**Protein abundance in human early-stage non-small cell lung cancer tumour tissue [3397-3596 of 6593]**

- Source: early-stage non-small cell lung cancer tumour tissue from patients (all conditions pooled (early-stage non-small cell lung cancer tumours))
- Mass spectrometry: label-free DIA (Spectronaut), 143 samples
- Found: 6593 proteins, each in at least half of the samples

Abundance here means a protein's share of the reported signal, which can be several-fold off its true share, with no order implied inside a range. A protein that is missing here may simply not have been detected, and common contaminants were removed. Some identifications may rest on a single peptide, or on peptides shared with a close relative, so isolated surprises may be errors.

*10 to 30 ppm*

| Gene name | Protein id | Description |
| --- | --- | --- |
| ABCA3 | Q99758 | Phospholipid-transporting ATPase ABCA3 |
| ABCB8 | Q9NUT2 | Mitochondrial potassium channel ATP-binding subunit |
| ACAP2 | Q15057 | Arf-GAP with coiled-coil, ANK repeat and PH domain-containing protein 2 |
| ACOT8 | O14734 | Acyl-coenzyme A thioesterase 8 |
| ACSL5 | Q9ULC5 | Long-chain-fatty-acid--CoA ligase 5 |
| ADGRE5 | P48960 | Adhesion G protein-coupled receptor E5 |
| ADI1 | Q9BV57 | Acireductone dioxygenase |
| ADIPOQ | Q15848 | Adiponectin |
| AKR1B10 | O60218 | Aldo-keto reductase family 1 member B10 |
| AKR1C2 | P52895 | Aldo-keto reductase family 1 member C2 |
| ALPP/ALPG | P05187 | Alkaline phosphatase, placental type |
| AMPD2 | Q01433 | AMP deaminase 2 |
| ANKMY2 | Q8IV38 | Ankyrin repeat and MYND domain-containing protein 2 |
| APBA1 | Q02410 | Amyloid-beta A4 precursor protein-binding family A member 1 |
| ARAF | P10398 | Serine/threonine-protein kinase A-Raf |
| ARHGEF16 | Q5VV41 | Rho guanine nucleotide exchange factor 16 |
| ARHGEF17 | Q96PE2 | Rho guanine nucleotide exchange factor 17 |
| ATG4B | Q9Y4P1 | Cysteine protease ATG4B |
| AVEN | Q9NQS1 | Cell death regulator Aven |
| B4GALT1 | P15291 | Beta-1,4-galactosyltransferase 1 |
| BAK1 | Q16611 | Bcl-2 homologous antagonist/killer |
| BIN1 | O00499 | Myc box-dependent-interacting protein 1 |
| BLOC1S3 | Q6QNY0 | Biogenesis of lysosome-related organelles complex 1 subunit 3 |
| C11orf98 | E9PRG8 | Uncharacterized protein C11orf98 |
| C1orf198 | Q9H425 | Uncharacterized protein C1orf198 |
| C2 | P06681 | Complement C2 |
| C2CD5 | Q86YS7 | C2 domain-containing protein 5 |
| C4B | P0C0L5 | Complement C4-B |
| CD5L | O43866 | CD5 antigen-like |
| CDC34 | P49427 | Ubiquitin-conjugating enzyme E2 R1 |
| CDC42EP4 | Q9H3Q1 | Cdc42 effector protein 4 |
| CEP41 | Q9BYV8 | Centrosomal protein of 41 kDa |
| CHI3L1 | P36222 | Chitinase-3-like protein 1 |
| CIB1 | Q99828 | Calcium and integrin-binding protein 1 |
| COL8A1 | P27658 | Collagen alpha-1(VIII) chain |
| COMMD4 | Q9H0A8 | COMM domain-containing protein 4 |
| COMMD7 | Q86VX2 | COMM domain-containing protein 7 |
| COMMD9 | Q9P000 | COMM domain-containing protein 9 |
| COQ8A | Q8NI60 | Atypical kinase COQ8A, mitochondrial |
| CORO2A | Q92828 | Coronin-2A |
| COX17 | Q14061 | Cytochrome c oxidase copper chaperone |
| CPD | O75976 | Carboxypeptidase D |
| CPLX2 | Q6PUV4 | Complexin-2 |
| CPM | P14384 | Carboxypeptidase M |
| CUEDC1 | Q9NWM3 | CUE domain-containing protein 1 |
| CUL4A | Q13619 | Cullin-4A |
| DDX27 | ENSG00000124228.14 | DEAD-box helicase 27 |
| DIAPH2 | O60879 | Protein diaphanous homolog 2 |
| DRG2 | P55039 | Developmentally-regulated GTP-binding protein 2 |
| DUSP23 | Q9BVJ7 | Dual specificity protein phosphatase 23 |
| ECI2 | O75521 | Enoyl-CoA delta isomerase 2 |
| ECM1 | Q16610 | Extracellular matrix protein 1 |
| EFL1 | Q7Z2Z2 | Elongation factor-like GTPase 1 |
| EIF1AY | O14602 | Eukaryotic translation initiation factor 1A, Y-chromosomal |
| EIF4G3 | O43432 | Eukaryotic translation initiation factor 4 gamma 3 |
| ELAVL4 | P26378 | ELAV-like protein 4 |
| EMC3 | Q9P0I2 | ER membrane protein complex subunit 3 |
| EML3 | Q32P44 | Echinoderm microtubule-associated protein-like 3 |
| ENAH | Q8N8S7 | Protein enabled homolog |
| EXOSC8 | Q96B26 | Exosome complex component RRP43 |
| FAM162A | Q96A26 | Protein FAM162A |
| FAM83H | Q6ZRV2 | Protein FAM83H |
| FCF1 | Q9Y324 | rRNA-processing protein FCF1 homolog |
| FKBP11 | Q9NYL4 | Peptidyl-prolyl cis-trans isomerase FKBP11 |
| FLNC | Q14315 | Filamin-C |
| FNDC3B | Q53EP0 | Fibronectin type III domain-containing protein 3B |
| FNTA | P49354 | Protein farnesyltransferase/geranylgeranyltransferase type-1 subunit alpha |
| GLE1 | Q53GS7 | mRNA export factor GLE1 |
| GOLGA2 | Q08379 | Golgin subfamily A member 2 |
| GOPC | Q9HD26 | Golgi-associated PDZ and coiled-coil motif-containing protein |
| GRN | P28799 | Progranulin |
| GTF2F1 | P35269 | General transcription factor IIF subunit 1 |
| HECTD4 | ENSG00000173064.12 | HECT domain E3 ubiquitin protein ligase 4 |
| HELLS | Q9NRZ9 | Lymphoid-specific helicase |
| HMBS | P08397 | Porphobilinogen deaminase |
| HMGCS1 | Q01581 | Hydroxymethylglutaryl-CoA synthase, cytoplasmic |
| HSF1 | Q00613 | Heat shock factor protein 1 |
| HSPBP1 | Q9NZL4 | Hsp70-binding protein 1 |
| IGLV2-8 | P01709 | Immunoglobulin lambda variable 2-8 |
| IPO4 | Q8TEX9 | Importin-4 |
| IRF2BPL | Q9H1B7 | Probable E3 ubiquitin-protein ligase IRF2BPL |
| ITPR2 | Q14571 | Inositol 1,4,5-trisphosphate-gated calcium channel ITPR2 |
| JAGN1 | Q8N5M9 | Protein jagunal homolog 1 |
| JUNB | P17275 | Transcription factor JunB |
| KLKB1 | P03952 | Plasma kallikrein |
| KNL1 | Q8NG31 | Outer kinetochore KNL1 complex subunit KNL1 |
| LGALS7 | P47929 | Galectin-7 |
| LIMCH1 | Q9UPQ0 | LIM and calponin homology domains-containing protein 1 |
| LTB4R | Q15722 | Leukotriene B4 receptor 1 |
| LTBP4 | Q8N2S1 | Latent-transforming growth factor beta-binding protein 4 |
| LYAR | Q9NX58 | Cell growth-regulating nucleolar protein |
| M6PR | P20645 | Cation-dependent mannose-6-phosphate receptor |
| MARCO | Q9UEW3 | Macrophage receptor MARCO |
| METTL14 | Q9HCE5 | N(6)-adenosine-methyltransferase non-catalytic subunit METTL14 |
| MLPH | Q9BV36 | Melanophilin |
| MLYCD | O95822 | Malonyl-CoA decarboxylase, mitochondrial |
| MMAB | Q96EY8 | Corrinoid adenosyltransferase MMAB |
| MMS19 | Q96T76 | MMS19 nucleotide excision repair protein homolog |
| MOB3A | Q96BX8 | MOB kinase activator 3A |
| MRPL3 | P09001 | Large ribosomal subunit protein uL3m |
| MSH6 | P52701 | DNA mismatch repair protein Msh6 |
| MSTO1 | Q9BUK6 | Protein misato homolog 1 |
| MTFR1L | Q9H019 | Mitochondrial fission regulator 1-like |
| MUC5B | Q9HC84 | Mucin-5B |
| MYO1E | Q12965 | Unconventional myosin-Ie |
| NAAA | Q02083 | N-acylethanolamine-hydrolyzing acid amidase |
| NCAPD2 | Q15021 | Condensin complex subunit 1 |
| NEK7 | Q8TDX7 | Serine/threonine-protein kinase Nek7 |
| NFIA | Q12857 | Nuclear factor 1 A-type |
| NFIB | O00712 | Nuclear factor 1 B-type |
| NFS1 | Q9Y697 | Cysteine desulfurase |
| NOB1 | Q9ULX3 | RNA-binding protein NOB1 |
| NOP9 | Q86U38 | Nucleolar protein 9 |
| NOSTRIN | Q8IVI9 | Nostrin |
| NPL | Q9BXD5 | N-acetylneuraminate lyase |
| NRM | Q8IXM6 | Nurim |
| NSL1 | Q96IY1 | Kinetochore-associated protein NSL1 homolog |
| NT5C3A | Q9H0P0 | Cytosolic 5'-nucleotidase 3A |
| NUDT16 | Q96DE0 | U8 snoRNA-decapping enzyme |
| OCLN | Q16625 | Occludin |
| OTUD4 | Q01804 | OTU domain-containing protein 4 |
| PCMTD1 | Q96MG8 | Protein-L-isoaspartate O-methyltransferase domain-containing protein 1 |
| PDCL3 | Q9H2J4 | Phosducin-like protein 3 |
| PFKFB3 | Q16875 | 6-phosphofructo-2-kinase/fructose-2,6-bisphosphatase 3 |
| PHLDA3 | Q9Y5J5 | Pleckstrin homology-like domain family A member 3 |
| PHYKPL | Q8IUZ5 | 5-phosphohydroxy-L-lysine phospho-lyase |
| PIGT | Q969N2 | GPI-anchor transamidase component PIGT |
| PLEKHA6 | Q9Y2H5 | Pleckstrin homology domain-containing family A member 6 |
| PLPP1 | O14494 | Phospholipid phosphatase 1 |
| PLPP4 | Q5VZY2 | Phospholipid phosphatase 4 |
| PMPCA | Q10713 | Mitochondrial-processing peptidase subunit alpha |
| PNPLA6 | Q8IY17 | Patatin-like phospholipase domain-containing protein 6 |
| POFUT1 | Q9H488 | GDP-fucose protein O-fucosyltransferase 1 |
| PPM1F | P49593 | Protein phosphatase 1F |
| PPP1R12B | O60237 | Protein phosphatase 1 regulatory subunit 12B |
| PPP3CC | P48454 | Serine/threonine-protein phosphatase 2B catalytic subunit gamma isoform |
| PPP4R1 | Q8TF05 | Serine/threonine-protein phosphatase 4 regulatory subunit 1 |
| PTCD3 | Q96EY7 | Small ribosomal subunit protein mS39 |
| RAB12 | ENSG00000206418.3 | RAB12, member RAS oncogene family |
| RAB9A | P51151 | Ras-related protein Rab-9A |
| RASAL1 | O95294 | RasGAP-activating-like protein 1 |
| RBKS | Q9H477 | Ribokinase |
| RBM34 | P42696 | RNA-binding protein 34 |
| RBP5 | P82980 | Retinol-binding protein 5 |
| RBX1 | P62877 | E3 ubiquitin-protein ligase RBX1 |
| RETREG3 | Q86VR2 | Reticulophagy regulator 3 |
| RNF126 | Q9BV68 | E3 ubiquitin-protein ligase RNF126 |
| RNF7 | Q9UBF6 | RING-box protein 2 |
| RPE | Q96AT9 | Ribulose-phosphate 3-epimerase |
| RPIA | P49247 | Ribose-5-phosphate isomerase |
| RPL37A | P61513 | Large ribosomal subunit protein eL43 |
| RPRD2 | Q5VT52 | Regulation of nuclear pre-mRNA domain-containing protein 2 |
| RRP15 | Q9Y3B9 | RRP15-like protein |
| SERPINA7 | P05543 | Thyroxine-binding globulin |
| SF3B6 | Q9Y3B4 | Splicing factor 3B subunit 6 |
| SFTPC | P11686 | Surfactant protein C |
| SH3BP1 | Q9Y3L3 | SH3 domain-binding protein 1 |
| SH3PXD2A | Q5TCZ1 | SH3 and PX domain-containing protein 2A |
| SHC1 | P29353 | SHC-transforming protein 1 |
| SLC1A4 | P43007 | Neutral amino acid transporter A |
| SLC33A1 | O00400 | Acetyl-coenzyme A transporter 1 |
| SMAD2 | Q15796 | Mothers against decapentaplegic homolog 2 |
| SMNDC1 | O75940 | Survival of motor neuron-related-splicing factor 30 |
| SNX27 | Q96L92 | Sorting nexin-27 |
| SNX4 | O95219 | Sorting nexin-4 |
| SP100 | P23497 | Nuclear autoantigen Sp-100 |
| STK10 | O94804 | Serine/threonine-protein kinase 10 |
| STK26 | Q9P289 | Serine/threonine-protein kinase 26 |
| STX4 | Q12846 | Syntaxin-4 |
| SUMF1 | Q8NBK3 | Formylglycine-generating enzyme |
| SUPT6H | Q7KZ85 | Transcription elongation factor SPT6 |
| TCEA3 | O75764 | Transcription elongation factor A protein 3 |
| THEM6 | Q8WUY1 | Protein THEM6 |
| TKTL1 | P51854 | Transketolase-like protein 1 |
| TMEM192 | Q8IY95 | Transmembrane protein 192 |
| TMPRSS11D | O60235 | Transmembrane protease serine 11D |
| TMT1B | Q6UX53 | Thiol S-methyltransferase TMT1B |
| TNS4 | Q8IZW8 | Tensin-4 |
| TP53 | P04637 | Cellular tumor antigen p53 |
| TRIM3 | O75382 | Tripartite motif-containing protein 3 |
| TRIM47 | Q96LD4 | E3 ubiquitin-protein ligase TRIM47 |
| TRNT1 | Q96Q11 | CCA tRNA nucleotidyltransferase 1, mitochondrial |
| UBE4A | Q14139 | Ubiquitin conjugation factor E4 A |
| UPF2 | Q9HAU5 | Regulator of nonsense transcripts 2 |
| UPK1B | O75841 | Uroplakin-1b |
| USP11 | P51784 | Ubiquitin carboxyl-terminal hydrolase 11 |
| USP3 | Q9Y6I4 | Ubiquitin carboxyl-terminal hydrolase 3 |
| VAV1 | P15498 | Proto-oncogene vav |
| VCAM1 | P19320 | Vascular cell adhesion protein 1 |
| VPS39 | Q96JC1 | Vam6/Vps39-like protein |
| VRK1 | Q99986 | Serine/threonine-protein kinase VRK1 |
| VTI1B | Q9UEU0 | Vesicle transport through interaction with t-SNAREs homolog 1B |
| WARS2 | Q9UGM6 | Tryptophan--tRNA ligase, mitochondrial |
| WASHC4 | Q2M389 | WASH complex subunit 4 |
| WASHC5 | Q12768 | WASH complex subunit 5 |
| WDR41 | Q9HAD4 | WD repeat-containing protein 41 |
| WRNIP1 | Q96S55 | ATPase WRNIP1 |
| YTHDF3 | Q7Z739 | YTH domain-containing family protein 3 |
| ZC2HC1A | Q96GY0 | Zinc finger C2HC domain-containing protein 1A |
| ZW10 | O43264 | Centromere/kinetochore protein zw10 homolog |